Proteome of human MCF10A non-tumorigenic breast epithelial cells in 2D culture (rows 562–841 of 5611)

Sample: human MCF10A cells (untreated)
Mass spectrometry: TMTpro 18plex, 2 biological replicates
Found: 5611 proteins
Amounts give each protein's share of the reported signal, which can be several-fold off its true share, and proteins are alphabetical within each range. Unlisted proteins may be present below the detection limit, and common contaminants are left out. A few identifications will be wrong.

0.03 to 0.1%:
ABCC1 Multidrug resistance-associated protein 1
ABCD3 ATP-binding cassette sub-family D member 3
ABCF1 ATP-binding cassette sub-family F member 1
ABCF2 ATP-binding cassette sub-family F member 2
ACAT1 Acetyl-CoA acetyltransferase, mitochondrial
ACO1 Cytoplasmic aconitate hydratase
ACOT7 Cytosolic acyl coenzyme A thioester hydrolase
ACTR2 Actin-related protein 2
ADK Adenosine kinase
AFDN Afadin
AGL Glycogen debranching enzyme
AHCTF1 Protein ELYS
AIFM1 Apoptosis-inducing factor 1, mitochondrial
AIMP1 Aminoacyl tRNA synthase complex-interacting multifunctional protein 1
AKR1B1 Aldo-keto reductase family 1 member B1
ANKFY1 Rabankyrin-5
ANKHD1 Ankyrin repeat and KH domain-containing protein 1
ANP32B Acidic leucine-rich nuclear phosphoprotein 32 family member B
ANXA11 Annexin A11
ANXA4 Annexin A4
ANXA6 Annexin A6
AP1G1 AP-1 complex subunit gamma-1
AP2A2 AP-2 complex subunit alpha-2
AP2B1 AP-2 complex subunit beta
AP2M1 AP-2 complex subunit mu
AQR RNA helicase aquarius
ARF6 ADP-ribosylation factor 6
ARHGEF1 Rho guanine nucleotide exchange factor 1
ARHGEF2 Rho guanine nucleotide exchange factor 2
ARMT1 Damage-control phosphatase ARMT1
ATL3 Atlastin-3
ATP5F1C ATP synthase F(1) complex subunit gamma, mitochondrial
BCCIP BRCA2 and CDKN1A-interacting protein
BPNT1 3'(2'),5'-bisphosphate nucleotidase 1
BRIX1 Ribosome biogenesis protein BRX1 homolog
C1QBP Complement component 1 Q subcomponent-binding protein, mitochondrial
CAPG Macrophage-capping protein
CAPNS1 Calpain small subunit 1
CAPZA1 F-actin-capping protein subunit alpha-1
CARS1 Cysteine--tRNA ligase, cytoplasmic
CAT Catalase
CAVIN1 Caveolae-associated protein 1
CCAR1 Cell division cycle and apoptosis regulator protein 1
CD2AP CD2-associated protein
CDC42BPB Serine/threonine-protein kinase MRCK beta
CHD4 Chromodomain-helicase-DNA-binding protein 4
CLIC4 Chloride intracellular channel protein 4
CLPX ATP-dependent clpX-like chaperone, mitochondrial
COPS2 COP9 signalosome complex subunit 2
CPD Carboxypeptidase D
CPNE3 Copine-3
CPT1A Carnitine O-palmitoyltransferase 1, liver isoform
CS Citrate synthase, mitochondrial
CTNND1 Catenin delta-1
CUL3 Cullin-3
DCTN1 Dynactin subunit 1
DCTN2 Dynactin subunit 2
DDOST Dolichyl-diphosphooligosaccharide--protein glycosyltransferase 48 kDa subunit
DDX10 Probable ATP-dependent RNA helicase DDX10
DDX17 Probable ATP-dependent RNA helicase DDX17
DDX47 Probable ATP-dependent RNA helicase DDX47
DDX52 Probable ATP-dependent RNA helicase DDX52
DDX6 Probable ATP-dependent RNA helicase DDX6
DECR1 2,4-dienoyl-CoA reductase [(3E)-enoyl-CoA-producing], mitochondrial
DHX36 ATP-dependent DNA/RNA helicase DHX36
DIDO1 Death-inducer obliterator 1
DKC1 H/ACA ribonucleoprotein complex subunit DKC1
DLD Dihydrolipoyl dehydrogenase, mitochondrial
DNAJB1 DnaJ homolog subfamily B member 1
DPP3 Dipeptidyl peptidase 3
DRG1 Developmentally-regulated GTP-binding protein 1
DRG2 Developmentally-regulated GTP-binding protein 2
DSTN Destrin
DYNC1LI1 Cytoplasmic dynein 1 light intermediate chain 1
EBNA1BP2 Probable rRNA-processing protein EBP2
ECH1 Delta(3,5)-Delta(2,4)-dienoyl-CoA isomerase, mitochondrial
ECHS1 Enoyl-CoA hydratase, mitochondrial
EEF1B2 Elongation factor 1-beta
EHD1 EH domain-containing protein 1
EIF2S1 Eukaryotic translation initiation factor 2 subunit 1
EIF2S3 Eukaryotic translation initiation factor 2 subunit 3
EIF3J Eukaryotic translation initiation factor 3 subunit J
EIF3L Eukaryotic translation initiation factor 3 subunit L
EIF4A3 Eukaryotic initiation factor 4A-III
EIF5 Eukaryotic translation initiation factor 5
ELAC2 Zinc phosphodiesterase ELAC protein 2
ELP1 Elongator complex protein 1
ERO1A ERO1-like protein alpha
ETFA Electron transfer flavoprotein subunit alpha, mitochondrial
EXOC4 Exocyst complex component 4
EXOSC10 Exosome complex component 10
FAM120A Constitutive coactivator of PPAR-gamma-like protein 1
FAM3C Protein FAM3C
FAM83H Protein FAM83H
FOCAD Focadhesin
FRYL Protein furry homolog-like
G3BP1 Ras GTPase-activating protein-binding protein 1
GAPVD1 GTPase-activating protein and VPS9 domain-containing protein 1
GBF1 Golgi-specific brefeldin A-resistance guanine nucleotide exchange factor 1
GLUD1 Glutamate dehydrogenase 1, mitochondrial
GNL2 Nucleolar GTP-binding protein 2
GOT1 Aspartate aminotransferase, cytoplasmic
GPD1L Glycerol-3-phosphate dehydrogenase 1-like protein
GPX1 Glutathione peroxidase 1
GSTO1 Glutathione S-transferase omega-1
GYS1 Glycogen [starch] synthase, muscle
HNRNPA1L2 Heterogeneous nuclear ribonucleoprotein A1-like 2
HNRNPA2B1 Heterogeneous nuclear ribonucleoproteins A2/B1
HNRNPA3 Heterogeneous nuclear ribonucleoprotein A3
HNRNPDL Heterogeneous nuclear ribonucleoprotein D-like
HNRNPF Heterogeneous nuclear ribonucleoprotein F
HNRNPR Heterogeneous nuclear ribonucleoprotein R
HNRNPUL1 Heterogeneous nuclear ribonucleoprotein U-like protein 1
HP1BP3 Heterochromatin protein 1-binding protein 3
HSPA14 Heat shock 70 kDa protein 14
HSPB1 Heat shock protein beta-1
HTT Huntingtin
IDE Insulin-degrading enzyme
IFI16 Gamma-interferon-inducible protein 16
IL18 Interleukin-18
INF2 Inverted formin-2
KYAT3 Kynurenine--oxoglutarate transaminase 3
MAP2K1 Dual specificity mitogen-activated protein kinase kinase 1
MAP2K3 Dual specificity mitogen-activated protein kinase kinase 3
MAT2A S-adenosylmethionine synthase isoform type-2
MCM7 DNA replication licensing factor MCM7
METAP2 Methionine aminopeptidase 2
MIF Macrophage migration inhibitory factor
MLKL Mixed lineage kinase domain-like protein
MMS19 MMS19 nucleotide excision repair protein homolog
MRE11 Double-strand break repair protein MRE11
MRPL11 Large ribosomal subunit protein uL11m
MRPS31 Small ribosomal subunit protein mS31
MSH6 DNA mismatch repair protein Msh6
MTA2 Metastasis-associated protein MTA2
MTHFD1L Monofunctional C1-tetrahydrofolate synthase, mitochondrial
MYO1D Unconventional myosin-Id
MYO1E Unconventional myosin-Ie
NAA50 N-alpha-acetyltransferase 50
NASP Nuclear autoantigenic sperm protein
NCBP1 Nuclear cap-binding protein subunit 1
NDUFV1 NADH dehydrogenase [ubiquinone] flavoprotein 1, mitochondrial
NEMF Ribosome quality control complex subunit NEMF
NNMT Nicotinamide N-methyltransferase
NOC2L Nucleolar complex protein 2 homolog
NOC3L Nucleolar complex protein 3 homolog
NOC4L Nucleolar complex protein 4 homolog
NOL11 Nucleolar protein 11
NOP14 Nucleolar protein 14
NOP58 Nucleolar protein 58
NSF Vesicle-fusing ATPase
NUDC Nuclear migration protein nudC
NUP133 Nuclear pore complex protein Nup133
OAS3 2'-5'-oligoadenylate synthase 3
OTUB1 Ubiquitin thioesterase OTUB1
OXCT1 Succinyl-CoA:3-ketoacid coenzyme A transferase 1, mitochondrial
PABPC4 Polyadenylate-binding protein 4
PAK2 Serine/threonine-protein kinase PAK 2
PAPOLA Poly(A) polymerase alpha
PBRM1 Protein polybromo-1
PC Pyruvate carboxylase, mitochondrial
PDHA1 Pyruvate dehydrogenase E1 component subunit alpha, somatic form, mitochondrial
PDHB Pyruvate dehydrogenase E1 component subunit beta, mitochondrial
PDIA6 Protein disulfide-isomerase A6
PES1 Pescadillo homolog
PFAS Phosphoribosylformylglycinamidine synthase
PICALM Phosphatidylinositol-binding clathrin assembly protein
PIK3R4 Phosphoinositide 3-kinase regulatory subunit 4
PLAA Phospholipase A-2-activating protein
PLOD2 Procollagen-lysine,2-oxoglutarate 5-dioxygenase 2
POP1 Ribonucleases P/MRP protein subunit POP1
PPA2 Inorganic pyrophosphatase 2, mitochondrial
PPAN Suppressor of SWI4 1 homolog
PPIF Peptidyl-prolyl cis-trans isomerase F, mitochondrial
PPME1 Protein phosphatase methylesterase 1
PPP2R1A Serine/threonine-protein phosphatase 2A 65 kDa regulatory subunit A alpha isoform
PPP6R3 Serine/threonine-protein phosphatase 6 regulatory subunit 3
PRDX5 Peroxiredoxin-5, mitochondrial
PRKCSH Glucosidase 2 subunit beta
PRMT5 Protein arginine N-methyltransferase 5
PRPF6 Pre-mRNA-processing factor 6
PRXL2A Peroxiredoxin-like 2A
PSMA1 Proteasome subunit alpha type-1
PSMA6 Proteasome subunit alpha type-6
PSMD12 26S proteasome non-ATPase regulatory subunit 12
PSMD4 26S proteasome non-ATPase regulatory subunit 4
PSME1 Proteasome activator complex subunit 1
PSME4 Proteasome activator complex subunit 4
PTCD3 Small ribosomal subunit protein mS39
PTGES3 Prostaglandin E synthase 3
PUM3 Pumilio homolog 3
RABGGTA Geranylgeranyl transferase type-2 subunit alpha
RAD50 DNA repair protein RAD50
RAP1GDS1 Rap1 GTPase-GDP dissociation stimulator 1
RBM12 RNA-binding protein 12
RBM25 RNA-binding protein 25
RBM34 RNA-binding protein 34
RO60 RNA-binding protein RO60
RPA1 Replication protein A 70 kDa DNA-binding subunit
RPL13A Large ribosomal subunit protein uL13
RPL15 Large ribosomal subunit protein eL15
RPL17 Large ribosomal subunit protein uL22
RPL18A Large ribosomal subunit protein eL20
RPL19 Large ribosomal subunit protein eL19
RPL23A Large ribosomal subunit protein uL23
RPL32 Large ribosomal subunit protein eL32
RPL5 Large ribosomal subunit protein uL18
RPN2 Dolichyl-diphosphooligosaccharide--protein glycosyltransferase subunit 2
RPS10 Small ribosomal subunit protein eS10
RPS18 Small ribosomal subunit protein uS13
RPS5 Small ribosomal subunit protein uS7
RPS6 Small ribosomal subunit protein eS6
RPS7 Small ribosomal subunit protein eS7
RPS8 Small ribosomal subunit protein eS8
RTCB RNA-splicing ligase RtcB homolog
SACM1L Phosphatidylinositol-3-phosphatase SAC1
SAMM50 Sorting and assembly machinery component 50 homolog
SARS1 Serine--tRNA ligase, cytoplasmic
SCARB1 Scavenger receptor class B member 1
SCFD1 Sec1 family domain-containing protein 1
SCP2 Sterol carrier protein 2
SEC14L2 SEC14-like protein 2
SEC16A Protein transport protein Sec16A
SEC24C Protein transport protein Sec24C
SEPTIN2 Septin-2
SF3A1 Splicing factor 3A subunit 1
SKP1 S-phase kinase-associated protein 1
SLC25A13 Electrogenic aspartate/glutamate antiporter SLC25A13, mitochondrial
SLK STE20-like serine/threonine-protein kinase
SMU1 WD40 repeat-containing protein SMU1
SNX1 Sorting nexin-1
SORD Sorbitol dehydrogenase
SPR Sepiapterin reductase
SRP68 Signal recognition particle subunit SRP68
SRRM2 Serine/arginine repetitive matrix protein 2
SRSF1 Serine/arginine-rich splicing factor 1
STAT1 Signal transducer and activator of transcription 1-alpha/beta
STAU1 Double-stranded RNA-binding protein Staufen homolog 1
STRAP Serine-threonine kinase receptor-associated protein
STT3A Dolichyl-diphosphooligosaccharide--protein glycosyltransferase subunit STT3A
SUCLG1 Succinate--CoA ligase [ADP/GDP-forming] subunit alpha, mitochondrial
SUCLG2 Succinate--CoA ligase [GDP-forming] subunit beta, mitochondrial
SUPT5H Transcription elongation factor SPT5
SYNCRIP Heterogeneous nuclear ribonucleoprotein Q
TBCD Tubulin-specific chaperone D
TBCE Tubulin-specific chaperone E
TBL3 Transducin beta-like protein 3
TCERG1 Transcription elongation regulator 1
TIMM44 Mitochondrial import inner membrane translocase subunit TIM44
TMX3 Protein disulfide-isomerase TMX3
TOP2A DNA topoisomerase 2-alpha
TPT1 Translationally-controlled tumor protein
TPX2 Targeting protein for Xklp2
TRIM25 E3 ubiquitin/ISG15 ligase TRIM25
TRIP11 Thyroid receptor-interacting protein 11
TUBA1C Tubulin alpha-1C chain
TUFM Elongation factor Tu, mitochondrial
TXNRD1 Thioredoxin reductase 1, cytoplasmic
UAP1 UDP-N-acetylhexosamine pyrophosphorylase
UBA2 SUMO-activating enzyme subunit 2
UBAP2L Ubiquitin-associated protein 2-like
UBE2O (E3-independent) E2 ubiquitin-conjugating enzyme
UBR5 E3 ubiquitin-protein ligase UBR5
UCHL5 Ubiquitin carboxyl-terminal hydrolase isozyme L5
UGP2 UTP--glucose-1-phosphate uridylyltransferase
UMPS Uridine 5'-monophosphate synthase
UQCRC1 Cytochrome b-c1 complex subunit 1, mitochondrial
UQCRFS1 Cytochrome b-c1 complex subunit Rieske, mitochondrial
URB2 Unhealthy ribosome biogenesis protein 2 homolog
USO1 General vesicular transport factor p115
USP14 Ubiquitin carboxyl-terminal hydrolase 14
UTP15 U3 small nucleolar RNA-associated protein 15 homolog
WASHC5 WASH complex subunit 5
XPO7 Exportin-7
YTHDC2 3'-5' RNA helicase YTHDC2
YWHAQ 14-3-3 protein theta
ZC3H11A Zinc finger CCCH domain-containing protein 11A
ZC3H15 Zinc finger CCCH domain-containing protein 15
ZFR Zinc finger RNA-binding protein
ZNF638 Zinc finger protein 638